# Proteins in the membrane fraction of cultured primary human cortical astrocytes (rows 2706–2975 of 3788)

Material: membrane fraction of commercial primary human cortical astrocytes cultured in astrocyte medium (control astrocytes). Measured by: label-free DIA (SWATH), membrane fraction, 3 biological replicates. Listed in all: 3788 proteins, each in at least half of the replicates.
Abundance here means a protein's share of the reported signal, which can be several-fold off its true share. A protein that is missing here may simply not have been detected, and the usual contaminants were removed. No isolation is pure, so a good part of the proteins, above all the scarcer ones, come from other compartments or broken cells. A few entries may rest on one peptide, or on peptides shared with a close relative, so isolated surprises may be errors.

| rank | symbol | description | amount (ppm) | seen in | annotated in |
| --- | --- | --- | --- | --- | --- |
| 2706 | NXF1 | Nuclear RNA export factor 1 | 33 | 2/3 | nucleus and nucleoplasm |
| 2707 | RAP2A | Ras-related protein Rap-2a | 33 | 3/3 | midbody and cell projection |
| 2708 | CUL3 | Cullin-3 | 33 | 2/3 | nucleus and Golgi |
| 2709 | TMLHE | Trimethyllysine dioxygenase, mitochondrial | 33 | 2/3 | mitochondrion |
| 2710 | MAN1A2 | Mannosyl-oligosaccharide 1,2-alpha-mannosidase IB | 33 | 3/3 | Golgi |
| 2711 | PPOX | Protoporphyrinogen oxidase | 33 | 2/3 | mitochondrion |
| 2712 | PSMB8 | Proteasome subunit beta type-8 | 33 | 3/3 | cytoplasm and nucleus |
| 2713 | PPP2R5D | Serine/threonine-protein phosphatase 2A 56 kDa regulatory subunit delta isoform | 33 | 3/3 | cytoplasm and nucleus |
| 2714 | CARD19 | Caspase recruitment domain-containing protein 19 | 33 | 2/3 | nucleus and endoplasmic reticulum |
| 2715 | SLC11A2 | Natural resistance-associated macrophage protein 2 | 33 | 3/3 | early endosome membrane and apical cell membrane |
| 2716 | GORASP2 | Golgi reassembly-stacking protein 2 | 33 | 3/3 | Golgi and endoplasmic reticulum |
| 2717 | CCDC86 | Coiled-coil domain-containing protein 86 | 33 | 2/3 | nucleus and chromosome |
| 2718 | ARHGAP35 | Rho GTPase-activating protein 35 | 33 | 2/3 | cytoplasm and cytoskeleton |
| 2719 | RMND1 | Required for meiotic nuclear division protein 1 homolog | 33 | 2/3 | mitochondrion |
| 2720 | MCM4 | DNA replication licensing factor MCM4 | 33 | 3/3 | nucleus and chromosome |
| 2721 | PDIA5 | Protein disulfide-isomerase A5 | 33 | 3/3 | endoplasmic reticulum |
| 2722 | SELENOS | Selenoprotein S | 33 | 3/3 | endoplasmic reticulum and cytoplasm |
| 2723 | SWAP70 | Switch-associated protein 70 | 33 | 3/3 | cytoplasm and cell membrane |
| 2724 | JAK1 | Tyrosine-protein kinase JAK1 | 33 | 3/3 | endomembrane system |
| 2725 | HSD17B7 | 3-keto-steroid reductase/17-beta-hydroxysteroid dehydrogenase 7 | 33 | 3/3 | endoplasmic reticulum |
| 2726 | FMR1 | Fragile X messenger ribonucleoprotein 1 | 33 | 2/3 | cytoplasm and cytoplasmic ribonucleoprotein granule |
| 2727 | ERI1 | 3'-5' exoribonuclease 1 | 33 | 3/3 | cytoplasm and nucleus |
| 2728 | PLPP3 | Phospholipid phosphatase 3 | 33 | 3/3 | cell membrane and basolateral cell membrane |
| 2729 | EXOC7 | Exocyst complex component 7 | 33 | 2/3 | cytoplasm and cytosol |
| 2730 | VAC14 | Protein VAC14 homolog | 33 | 3/3 | endosome membrane and microsome membrane |
| 2731 | SON | Protein SON | 33 | 2/3 | nucleus |
| 2732 | VANGL1 | Vang-like protein 1 | 33 | 3/3 | cell membrane |
| 2733 | STX18 | Syntaxin-18 | 32 | 3/3 | endoplasmic reticulum and Golgi |
| 2734 | ZDHHC13 | Palmitoyltransferase ZDHHC13 | 32 | 2/3 | Golgi and cytoplasmic vesicle membrane |
| 2735 | MMP2 | 72 kDa type IV collagenase | 32 | 3/3 | secreted and extracellular space |
| 2736 | LSM14B | Protein LSM14 homolog B | 32 | 3/3 | cytoplasm and cytoplasmic ribonucleoprotein granule |
| 2737 | TLN2 | Talin-2 | 32 | 2/3 | cytoplasm and cell junction |
| 2738 | NEMF | Ribosome quality control complex subunit NEMF | 32 | 3/3 | cytoplasm and cytosol |
| 2739 | SEPTIN6 | Septin-6 | 32 | 3/3 | cytoplasm and cytoskeleton |
| 2740 | GLIPR1 | Glioma pathogenesis-related protein 1 | 32 | 3/3 | membrane |
| 2741 | CTR9 | RNA polymerase-associated protein CTR9 homolog | 32 | 2/3 | nucleus |
| 2742 | TRAPPC3 | Trafficking protein particle complex subunit 3 | 32 | 3/3 | Golgi and endoplasmic reticulum |
| 2743 | EXOC5 | Exocyst complex component 5 | 32 | 3/3 | cytoplasm and midbody |
| 2744 | TNFRSF10D | Tumor necrosis factor receptor superfamily member 10D | 32 | 2/3 | membrane |
| 2745 | ROCK2 | Rho-associated protein kinase 2 | 32 | 3/3 | cytoplasm and cell membrane |
| 2746 | UCHL5 | Ubiquitin carboxyl-terminal hydrolase isozyme L5 | 32 | 3/3 | cytoplasm and nucleus |
| 2747 | UBA3 | NEDD8-activating enzyme E1 catalytic subunit | 32 | 2/3 |  |
| 2748 | UBAC2 | Ubiquitin-associated domain-containing protein 2 | 32 | 2/3 | endoplasmic reticulum |
| 2749 | SLC43A3 | Equilibrative nucleobase transporter 1 | 32 | 3/3 | basolateral cell membrane |
| 2750 | WDR36 | WD repeat-containing protein 36 | 32 | 2/3 | nucleus and nucleolus |
| 2751 | HTRA2 | Serine protease HTRA2, mitochondrial | 32 | 3/3 | mitochondrion and endoplasmic reticulum |
| 2752 | SIRPA | Tyrosine-protein phosphatase non-receptor type substrate 1 | 32 | 3/3 | membrane |
| 2753 | SELENOT | Thioredoxin reductase-like selenoprotein T | 32 | 2/3 | endoplasmic reticulum |
| 2754 | MELTF | Melanotransferrin | 32 | 2/3 | cell membrane |
| 2755 | SPECC1L | Cytospin-A | 32 | 3/3 | cytoplasm and cytoskeleton |
| 2756 | SUN2 | SUN domain-containing protein 2 | 32 | 2/3 | nucleus and endosome membrane |
| 2757 | ARSB | Arylsulfatase B | 32 | 3/3 | lysosome and cell surface |
| 2758 | PCK2 | Phosphoenolpyruvate carboxykinase [GTP], mitochondrial | 32 | 2/3 | mitochondrion |
| 2759 | TOMM22 | Mitochondrial import receptor subunit TOM22 homolog | 32 | 2/3 | mitochondrion |
| 2760 | L2HGDH | L-2-hydroxyglutarate dehydrogenase, mitochondrial | 32 | 2/3 | mitochondrion |
| 2761 | SLC17A5 | Sialin | 32 | 3/3 | basolateral cell membrane and cytoplasmic vesicle |
| 2762 | NUP88 | Nuclear pore complex protein Nup88 | 32 | 3/3 | nucleus and nuclear pore complex |
| 2763 | NCAM1 | Neural cell adhesion molecule 1 | 32 | 2/3 | cell membrane and secreted |
| 2764 | SLC25A16 | Solute carrier family 25 member 16 | 32 | 2/3 | mitochondrion |
| 2765 | MTIF3 | Translation initiation factor IF-3, mitochondrial | 32 | 2/3 | mitochondrion |
| 2766 | PTDSS2 | Phosphatidylserine synthase 2 | 32 | 3/3 | endoplasmic reticulum |
| 2767 | STRIP1 | Striatin-interacting protein 1 | 32 | 3/3 | cytoplasm |
| 2768 | TIMM21 | Mitochondrial import inner membrane translocase subunit Tim21 | 32 | 3/3 | mitochondrion |
| 2769 | FITM2 | Acyl-coenzyme A diphosphatase FITM2 | 32 | 3/3 | endoplasmic reticulum |
| 2770 | TMEM126B | Complex I assembly factor TMEM126B, mitochondrial | 32 | 3/3 | mitochondrion |
| 2771 | FRG1 | Protein FRG1 | 32 | 2/3 | nucleus and cajal body |
| 2772 | CNOT7 | CCR4-NOT transcription complex subunit 7 | 32 | 3/3 | nucleus and cytoplasm |
| 2773 | PRPF40A | Pre-mRNA-processing factor 40 homolog A | 32 | 2/3 | nucleus |
| 2774 | LRRFIP1 | Leucine-rich repeat flightless-interacting protein 1 | 32 | 3/3 | nucleus and cytoplasm |
| 2775 | FRMD6 | FERM domain-containing protein 6 | 32 | 3/3 | cytoplasm and cell membrane |
| 2776 | LLPH | Protein LLP homolog | 32 | 2/3 | nucleus and nucleolus |
| 2777 | HNRNPUL1 | Heterogeneous nuclear ribonucleoprotein U-like protein 1 | 32 | 3/3 | nucleus |
| 2778 | NXN | Nucleoredoxin | 31 | 3/3 | cytoplasm and cytosol |
| 2779 | SF3B6 | Splicing factor 3B subunit 6 | 31 | 2/3 | nucleus |
| 2780 | DPY19L1 | Protein C-mannosyl-transferase DPY19L1 | 31 | 2/3 | endoplasmic reticulum |
| 2781 | SRR | Serine racemase | 31 | 2/3 |  |
| 2782 | NHP2 | H/ACA ribonucleoprotein complex subunit 2 | 31 | 2/3 | nucleus and nucleolus |
| 2783 | UFM1 | Ubiquitin-fold modifier 1 | 31 | 2/3 | nucleus and cytoplasm |
| 2784 | ZC3H7A | Zinc finger CCCH domain-containing protein 7A | 31 | 3/3 | nucleus |
| 2785 | TIMM17B | Mitochondrial import inner membrane translocase subunit Tim17-B | 31 | 3/3 | mitochondrion |
| 2786 | PRPF6 | Pre-mRNA-processing factor 6 | 31 | 2/3 | nucleus and nucleoplasm |
| 2787 | WDR3 | WD repeat-containing protein 3 | 31 | 2/3 | nucleus and nucleolus |
| 2788 | MSRA | Mitochondrial peptide methionine sulfoxide reductase | 31 | 3/3 | mitochondrion and cytoplasm |
| 2789 | GALE | UDP-glucose 4-epimerase | 31 | 3/3 |  |
| 2790 | COA7 | Cytochrome c oxidase assembly factor 7 | 31 | 3/3 | mitochondrion |
| 2791 | STAT3 | Signal transducer and activator of transcription 3 | 31 | 3/3 | cytoplasm and nucleus |
| 2792 | MRPS11 | Small ribosomal subunit protein uS11m | 31 | 3/3 | mitochondrion |
| 2793 | MACROD1 | ADP-ribose glycohydrolase MACROD1 | 31 | 2/3 | nucleus |
| 2794 | HNRNPLL | Heterogeneous nuclear ribonucleoprotein L-like | 31 | 3/3 |  |
| 2795 | DGKA | Diacylglycerol kinase alpha | 31 | 2/3 | cytoplasm and cytosol |
| 2796 | RAC3 | Ras-related C3 botulinum toxin substrate 3 | 31 | 3/3 | cytoplasm and endomembrane system |
| 2797 | LUC7L | Putative RNA-binding protein Luc7-like 1 | 31 | 2/3 |  |
| 2798 | KDELR1 | ER lumen protein-retaining receptor 1 | 31 | 3/3 | Golgi and cytoplasmic vesicle |
| 2799 | USP15 | Ubiquitin carboxyl-terminal hydrolase 15 | 31 | 3/3 | cytoplasm and nucleus |
| 2800 | BCLAF1 | Bcl-2-associated transcription factor 1 | 31 | 2/3 | cytoplasm and nucleus |
| 2801 | IQGAP3 | Ras GTPase-activating-like protein IQGAP3 | 31 | 2/3 |  |
| 2802 | CHST14 | Carbohydrate sulfotransferase 14 | 31 | 2/3 | Golgi |
| 2803 | NMNAT1 | Nicotinamide/nicotinic acid mononucleotide adenylyltransferase 1 | 31 | 2/3 | nucleus |
| 2804 | TPR | Nucleoprotein TPR | 31 | 2/3 | nucleus and nuclear pore complex |
| 2805 | MAN2B1 | Lysosomal alpha-mannosidase | 31 | 3/3 | lysosome |
| 2806 | KIAA2013 | Uncharacterized protein KIAA2013 | 31 | 2/3 | membrane |
| 2807 | CUL2 | Cullin-2 | 31 | 3/3 | nucleus |
| 2808 | HSPBP1 | Hsp70-binding protein 1 | 31 | 3/3 |  |
| 2809 | TGFB2 | Transforming growth factor beta-2 proprotein | 31 | 3/3 | secreted and extracellular space |
| 2810 | RBM28 | RNA-binding protein 28 | 31 | 2/3 | nucleus and nucleolus |
| 2811 | DDX27 | Probable ATP-dependent RNA helicase DDX27 | 31 | 3/3 | nucleus and nucleolus |
| 2812 | FDX1 | Adrenodoxin, mitochondrial | 31 | 2/3 | mitochondrion |
| 2813 | KDELR2 | ER lumen protein-retaining receptor 2 | 31 | 3/3 | endoplasmic reticulum and Golgi |
| 2814 | BLVRB | Flavin reductase (NADPH) | 31 | 2/3 | cytoplasm |
| 2815 | THOC2 | THO complex subunit 2 | 31 | 2/3 | nucleus and cytoplasm |
| 2816 | ZNF622 | Cytoplasmic 60S subunit biogenesis factor ZNF622 | 30 | 3/3 | cytoplasm and nucleus |
| 2817 | SMNDC1 | Survival of motor neuron-related-splicing factor 30 | 30 | 2/3 | nucleus and cajal body |
| 2818 | ARHGAP17 | Rho GTPase-activating protein 17 | 30 | 3/3 | membrane and cytoplasm |
| 2819 | LIG3 | DNA ligase 3 | 30 | 3/3 | mitochondrion and nucleus |
| 2820 | TRIM16 | Tripartite motif-containing protein 16 | 30 | 3/3 | cytoplasm |
| 2821 | GUSB | Beta-glucuronidase | 30 | 3/3 | lysosome |
| 2822 | DIABLO | Diablo IAP-binding mitochondrial protein | 30 | 2/3 | mitochondrion and cytoplasm |
| 2823 | BET1 | BET1 homolog | 30 | 2/3 | endoplasmic reticulum and Golgi |
| 2824 | DDX10 | Probable ATP-dependent RNA helicase DDX10 | 30 | 2/3 | cytoplasm and nucleus |
| 2825 | STAU2 | Double-stranded RNA-binding protein Staufen homolog 2 | 30 | 2/3 | cytoplasm and nucleus |
| 2826 | THOC6 | THO complex subunit 6 | 30 | 2/3 | nucleus |
| 2827 | SLC33A1 | Acetyl-coenzyme A transporter 1 | 30 | 2/3 | endoplasmic reticulum |
| 2828 | TMEM230 | Transmembrane protein 230 | 30 | 3/3 | membrane and Golgi |
| 2829 | DHODH | Dihydroorotate dehydrogenase (quinone), mitochondrial | 30 | 3/3 | mitochondrion |
| 2830 | LANCL1 | Glutathione S-transferase LANCL1 | 30 | 3/3 | cytoplasm and cell membrane |
| 2831 | XRCC1 | DNA repair protein XRCC1 | 30 | 3/3 | nucleus and chromosome |
| 2832 | FURIN | Furin | 30 | 2/3 | Golgi and cell membrane |
| 2833 | DDRGK1 | DDRGK domain-containing protein 1 | 30 | 3/3 | endoplasmic reticulum |
| 2834 | FAH | Fumarylacetoacetase | 30 | 3/3 |  |
| 2835 | WDR12 | Ribosome biogenesis protein WDR12 | 30 | 2/3 | nucleus and nucleolus |
| 2836 | ROCK1 | Rho-associated protein kinase 1 | 30 | 3/3 | cytoplasm and cytoskeleton |
| 2837 | PAPSS1 | Bifunctional 3'-phosphoadenosine 5'-phosphosulfate synthase 1 | 30 | 3/3 |  |
| 2838 | GBF1 | Golgi-specific brefeldin A-resistance guanine nucleotide exchange factor 1 | 30 | 3/3 | Golgi and endoplasmic reticulum |
| 2839 | DCTN4 | Dynactin subunit 4 | 30 | 3/3 | cytoplasm and cytoskeleton |
| 2840 | SNAP29 | Synaptosomal-associated protein 29 | 30 | 3/3 | cytoplasm and Golgi |
| 2841 | VWA8 | von Willebrand factor A domain-containing protein 8 | 30 | 2/3 | mitochondrion and peroxisome |
| 2842 | ORMDL3 | ORM1-like protein 3 | 30 | 3/3 | endoplasmic reticulum |
| 2843 | CREB1 | Cyclic AMP-responsive element-binding protein 1 | 30 | 2/3 | nucleus |
| 2844 | NT5C2 | Cytosolic purine 5'-nucleotidase | 30 | 3/3 | cytoplasm and cytosol |
| 2845 | USP7 | Ubiquitin carboxyl-terminal hydrolase 7 | 30 | 3/3 | nucleus and cytoplasm |
| 2846 | KCNMA1 | Calcium-activated potassium channel subunit alpha-1 | 30 | 2/3 | cell membrane |
| 2847 | COPS5 | COP9 signalosome complex subunit 5 | 30 | 3/3 | cytoplasm and cytosol |
| 2848 | SDF4 | 45 kDa calcium-binding protein | 29 | 3/3 | Golgi and cytoplasm |
| 2849 | OSGEPL1 | tRNA N6-adenosine threonylcarbamoyltransferase, mitochondrial | 29 | 3/3 | mitochondrion |
| 2850 | NQO1 | NAD(P)H dehydrogenase [quinone] 1 | 29 | 2/3 | cytoplasm and cytosol |
| 2851 | KCTD10 | BTB/POZ domain-containing adapter for CUL3-mediated RhoA degradation protein 3 | 29 | 2/3 | nucleus |
| 2852 | POLDIP3 | Polymerase delta-interacting protein 3 | 29 | 2/3 | nucleus and cytoplasm |
| 2853 | GPT2 | Alanine aminotransferase 2 | 29 | 2/3 |  |
| 2854 | PLCG1 | 1-phosphatidylinositol 4,5-bisphosphate phosphodiesterase gamma-1 | 29 | 3/3 | cell projection and lamellipodium |
| 2855 | DHRSX | Polyprenol dehydrogenase | 29 | 2/3 | lipid droplet and secreted |
| 2856 | RIPOR1 | Rho family-interacting cell polarization regulator 1 | 29 | 3/3 | cytoplasm and Golgi |
| 2857 | C1GALT1 | Glycoprotein-N-acetylgalactosamine 3-beta-galactosyltransferase 1 | 29 | 3/3 | membrane |
| 2858 | DCLK1 | Serine/threonine-protein kinase DCLK1 | 29 | 2/3 |  |
| 2859 | HEG1 | Protein HEG homolog 1 | 29 | 2/3 | cell membrane and cell junction |
| 2860 | SPAST | Spastin | 29 | 2/3 | membrane and endoplasmic reticulum |
| 2861 | GNL2 | Nucleolar GTP-binding protein 2 | 29 | 3/3 | nucleus and nucleolus |
| 2862 | AACS | Acetoacetyl-CoA synthetase | 29 | 3/3 | cytoplasm and cytosol |
| 2863 | PRRC2C | Protein PRRC2C | 29 | 3/3 | cytoplasm and stress granule |
| 2864 | AGO2 | Protein argonaute-2 | 29 | 3/3 | cytoplasm and p-body |
| 2865 | MTG1 | Mitochondrial ribosome-associated GTPase 1 | 29 | 2/3 | mitochondrion |
| 2866 | TXN2 | Thioredoxin, mitochondrial | 29 | 3/3 | mitochondrion |
| 2867 | TMA16 | Translation machinery-associated protein 16 | 29 | 2/3 | nucleus |
| 2868 | ADPRS | ADP-ribosylhydrolase ARH3 | 29 | 2/3 | nucleus and cytoplasm |
| 2869 | GTF2F2 | General transcription factor IIF subunit 2 | 29 | 2/3 | nucleus |
| 2870 | MAN1B1 | Endoplasmic reticulum mannosyl-oligosaccharide 1,2-alpha-mannosidase | 29 | 3/3 | endoplasmic reticulum |
| 2871 | PHPT1 | 14 kDa phosphohistidine phosphatase | 29 | 3/3 | cytoplasm |
| 2872 | TOR1B | Torsin-1B | 29 | 2/3 | endoplasmic reticulum and nucleus |
| 2873 | SNX9 | Sorting nexin-9 | 29 | 3/3 | cytoplasmic vesicle membrane and cell membrane |
| 2874 | SLC1A3 | Excitatory amino acid transporter 1 | 29 | 3/3 | cell membrane |
| 2875 | NOC2L | Nucleolar complex protein 2 homolog | 29 | 2/3 | nucleus and nucleoplasm |
| 2876 | SNRNP40 | U5 small nuclear ribonucleoprotein 40 kDa protein | 29 | 2/3 | nucleus |
| 2877 | TEX10 | Testis-expressed protein 10 | 29 | 2/3 | nucleus and nucleoplasm |
| 2878 | UBR4 | E3 ubiquitin-protein ligase UBR4 | 29 | 3/3 | cytoplasm and cytoskeleton |
| 2879 | NUP155 | Nuclear pore complex protein Nup155 | 29 | 2/3 | nucleus and nuclear pore complex |
| 2880 | HMGN1 | Non-histone chromosomal protein HMG-14 | 29 | 2/3 | nucleus and cytoplasm |
| 2881 | LARP4B | La-related protein 4B | 29 | 3/3 | cytoplasm and cytosol |
| 2882 | ICMT | Protein-S-isoprenylcysteine O-methyltransferase | 29 | 3/3 | endoplasmic reticulum |
| 2883 | SLK | STE20-like serine/threonine-protein kinase | 29 | 3/3 | cytoplasm |
| 2884 | AGPAT4 | 1-acyl-sn-glycerol-3-phosphate acyltransferase delta | 29 | 3/3 | endoplasmic reticulum |
| 2885 | EPN2 | Epsin-2 | 29 | 3/3 | cytoplasm and cytoplasmic vesicle |
| 2886 | UTP4 | U3 small nucleolar RNA-associated protein 4 homolog | 28 | 2/3 | nucleus and nucleolus |
| 2887 | INF2 | Inverted formin-2 | 28 | 3/3 | cytoplasm and perinuclear region |
| 2888 | GSPT2 | Eukaryotic peptide chain release factor GTP-binding subunit ERF3B | 28 | 3/3 | cytoplasm |
| 2889 | CST3 | Cystatin-C | 28 | 2/3 | secreted |
| 2890 | SIL1 | Nucleotide exchange factor SIL1 | 28 | 3/3 | endoplasmic reticulum |
| 2891 | ATP6V1D | V-type proton ATPase subunit D | 28 | 2/3 | membrane and cytoplasmic vesicle |
| 2892 | AK4 | Adenylate kinase 4, mitochondrial | 28 | 3/3 | mitochondrion |
| 2893 | TYMS | Thymidylate synthase | 28 | 2/3 | nucleus and cytoplasm |
| 2894 | CNOT3 | CCR4-NOT transcription complex subunit 3 | 28 | 2/3 | cytoplasm and nucleus |
| 2895 | SAFB | Scaffold attachment factor B1 | 28 | 2/3 | nucleus |
| 2896 | CHCHD6 | MICOS complex subunit MIC25 | 28 | 2/3 | mitochondrion |
| 2897 | CYB5A | Cytochrome b5 | 28 | 3/3 | endoplasmic reticulum and microsome membrane |
| 2898 | ATAD3B | ATPase family AAA domain-containing protein 3B | 28 | 3/3 | mitochondrion |
| 2899 | RINT1 | RAD50-interacting protein 1 | 28 | 3/3 | cytoplasm and endoplasmic reticulum |
| 2900 | EXOC2 | Exocyst complex component 2 | 28 | 3/3 | midbody and midbody ring |
| 2901 | F3 | Tissue factor | 28 | 3/3 | membrane and secreted |
| 2902 | WDR77 | Methylosome protein WDR77 | 28 | 3/3 | nucleus and cytoplasm |
| 2903 | PNN | Pinin | 28 | 2/3 | nucleus and cell junction |
| 2904 | TRPV2 | Transient receptor potential cation channel subfamily V member 2 | 28 | 2/3 | cell membrane and cytoplasm |
| 2905 | AUH | Methylglutaconyl-CoA hydratase, mitochondrial | 28 | 2/3 | mitochondrion |
| 2906 | EMG1 | Ribosomal RNA small subunit methyltransferase NEP1 | 28 | 2/3 | nucleus and nucleolus |
| 2907 | MAVS | Mitochondrial antiviral-signaling protein | 28 | 3/3 | mitochondrion and peroxisome |
| 2908 | C8orf82 | UPF0598 protein C8orf82 | 28 | 2/3 |  |
| 2909 | NAGA | Alpha-N-acetylgalactosaminidase | 28 | 3/3 | lysosome |
| 2910 | CCDC127 | Coiled-coil domain-containing protein 127 | 28 | 2/3 |  |
| 2911 | MT-CYB | Cytochrome b | 28 | 3/3 | mitochondrion |
| 2912 | CPSF3 | Cleavage and polyadenylation specificity factor subunit 3 | 28 | 2/3 | nucleus |
| 2913 | TMEM192 | Transmembrane protein 192 | 28 | 2/3 | lysosome and late endosome |
| 2914 | SEC22A | Vesicle-trafficking protein SEC22a | 28 | 2/3 | endoplasmic reticulum |
| 2915 | DNAJC16 | DnaJ homolog subfamily C member 16 | 28 | 2/3 | endoplasmic reticulum |
| 2916 | SRBD1 | S1 RNA-binding domain-containing protein 1 | 28 | 2/3 |  |
| 2917 | UBQLN2 | Ubiquilin-2 | 28 | 3/3 | cytoplasm and nucleus |
| 2918 | CYBRD1 | Plasma membrane ascorbate-dependent reductase CYBRD1 | 28 | 3/3 | cell membrane and apical cell membrane |
| 2919 | LPCAT3 | Lysophospholipid acyltransferase 5 | 28 | 2/3 | endoplasmic reticulum |
| 2920 | NDRG1 | Protein NDRG1 | 28 | 3/3 | cytoplasm and cytosol |
| 2921 | PIP5K1A | Phosphatidylinositol 4-phosphate 5-kinase type-1 alpha | 28 | 3/3 | cell membrane and cytoplasm |
| 2922 | NFXL1 | NF-X1-type zinc finger protein NFXL1 | 27 | 2/3 | membrane |
| 2923 | COL11A1 | Collagen alpha-1(XI) chain | 27 | 2/3 | secreted and extracellular space |
| 2924 | MALT1 | Mucosa-associated lymphoid tissue lymphoma translocation protein 1 | 27 | 2/3 | cytoplasm and perinuclear region |
| 2925 | DCTN6 | Dynactin subunit 6 | 27 | 2/3 | cytoplasm and cytoskeleton |
| 2926 | PTPN14 | Tyrosine-protein phosphatase non-receptor type 14 | 27 | 3/3 | cytoplasm and cytoskeleton |
| 2927 | TRAM2 | Translocating chain-associated membrane protein 2 | 27 | 2/3 | membrane |
| 2928 | ATPAF2 | ATP synthase mitochondrial F1 complex assembly factor 2 | 27 | 3/3 | mitochondrion |
| 2929 | RWDD1 | RWD domain-containing protein 1 | 27 | 2/3 |  |
| 2930 | PACS1 | Phosphofurin acidic cluster sorting protein 1 | 27 | 3/3 | Golgi |
| 2931 | ELAC2 | Zinc phosphodiesterase ELAC protein 2 | 27 | 3/3 | mitochondrion and nucleus |
| 2932 | ARHGEF7 | Rho guanine nucleotide exchange factor 7 | 27 | 2/3 | cell junction and focal adhesion |
| 2933 | SLC37A4 | Glucose-6-phosphate exchanger SLC37A4 | 27 | 2/3 | endoplasmic reticulum |
| 2934 | BIN1 | Myc box-dependent-interacting protein 1 | 27 | 3/3 | nucleus and cytoplasm |
| 2935 | APPL2 | DCC-interacting protein 13-beta | 27 | 3/3 | early endosome membrane and nucleus |
| 2936 | NCAPD2 | Condensin complex subunit 1 | 27 | 3/3 | nucleus and cytoplasm |
| 2937 | SNW1 | SNW domain-containing protein 1 | 27 | 2/3 | nucleus |
| 2938 | EXOSC6 | Exosome complex component MTR3 | 27 | 3/3 | cytoplasm and nucleus |
| 2939 | SPG7 | Mitochondrial inner membrane m-AAA protease component paraplegin | 27 | 3/3 | mitochondrion |
| 2940 | TIMM17A | Mitochondrial import inner membrane translocase subunit Tim17-A | 27 | 3/3 | mitochondrion |
| 2941 | SCO2 | Protein SCO2 homolog, mitochondrial | 27 | 2/3 | mitochondrion |
| 2942 | FABP7 | Fatty acid-binding protein, brain | 27 | 2/3 | cytoplasm |
| 2943 | CDC23 | Cell division cycle protein 23 homolog | 27 | 3/3 |  |
| 2944 | STX8 | Syntaxin-8 | 27 | 2/3 | membrane |
| 2945 | UGCG | Ceramide glucosyltransferase | 27 | 3/3 | Golgi |
| 2946 | OPTN | Optineurin | 27 | 3/3 | cytoplasm and perinuclear region |
| 2947 | NDUFAF4 | NADH dehydrogenase [ubiquinone] 1 alpha subcomplex assembly factor 4 | 27 | 2/3 | mitochondrion and membrane |
| 2948 | PITHD1 | PITH domain-containing protein 1 | 27 | 3/3 | cytoplasm |
| 2949 | HTATIP2 | Protein HTATIP2 | 27 | 2/3 | cytoplasm |
| 2950 | TAX1BP1 | Tax1-binding protein 1 | 27 | 2/3 | cytoplasm and mitochondrion |
| 2951 | CCAR2 | Cell cycle and apoptosis regulator protein 2 | 27 | 3/3 | nucleus and cytoplasm |
| 2952 | NOP16 | Nucleolar protein 16 | 26 | 2/3 | nucleus and nucleolus |
| 2953 | RBMS1 | RNA-binding motif, single-stranded-interacting protein 1 | 26 | 2/3 | nucleus |
| 2954 | XPO5 | Exportin-5 | 26 | 3/3 | nucleus and cytoplasm |
| 2955 | MSRB2 | Methionine-R-sulfoxide reductase B2, mitochondrial | 26 | 2/3 | mitochondrion |
| 2956 | NUCB2 | Nucleobindin-2 | 26 | 2/3 | Golgi and membrane |
| 2957 | MTAP | S-methyl-5'-thioadenosine phosphorylase | 26 | 3/3 | cytoplasm and nucleus |
| 2958 | BRI3BP | BRI3-binding protein | 26 | 2/3 | mitochondrion |
| 2959 | BAZ1B | Tyrosine-protein kinase BAZ1B | 26 | 2/3 | nucleus |
| 2960 | TFB2M | Dimethyladenosine transferase 2, mitochondrial | 26 | 2/3 | mitochondrion |
| 2961 | ATXN10 | Ataxin-10 | 26 | 3/3 | cytoplasm and perinuclear region |
| 2962 | COX15 | Heme A synthase COX15 | 26 | 2/3 | mitochondrion |
| 2963 | CENPV | Centromere protein V | 26 | 2/3 | chromosome and centromere |
| 2964 | FAM50A | Protein FAM50A | 26 | 2/3 | nucleus |
| 2965 | NUCB1 | Nucleobindin-1 | 26 | 2/3 | Golgi and cytoplasm |
| 2966 | TMX4 | Thioredoxin-related transmembrane protein 4 | 26 | 3/3 | nucleus and endoplasmic reticulum |
| 2967 | NUFIP2 | FMR1-interacting protein NUFIP2 | 26 | 2/3 | nucleus and cytoplasm |
| 2968 | PPP2R5C | Serine/threonine-protein phosphatase 2A 56 kDa regulatory subunit gamma isoform | 26 | 3/3 | nucleus and chromosome |
| 2969 | RAD50 | DNA repair protein RAD50 | 26 | 2/3 | nucleus and chromosome |
| 2970 | C1GALT1C1 | C1GALT1-specific chaperone 1 | 26 | 3/3 | membrane |
| 2971 | GLMP | Glycosylated lysosomal membrane protein | 26 | 3/3 | lysosome |
| 2972 | STX16 | Syntaxin-16 | 26 | 3/3 | Golgi and cytoplasm |
| 2973 | NUP214 | Nuclear pore complex protein Nup214 | 26 | 2/3 | nucleus and nuclear pore complex |
| 2974 | RRP1B | Ribosomal RNA processing protein 1 homolog B | 26 | 2/3 | nucleus and nucleolus |
| 2975 | UHRF1 | E3 ubiquitin-protein ligase UHRF1 | 26 | 2/3 | nucleus |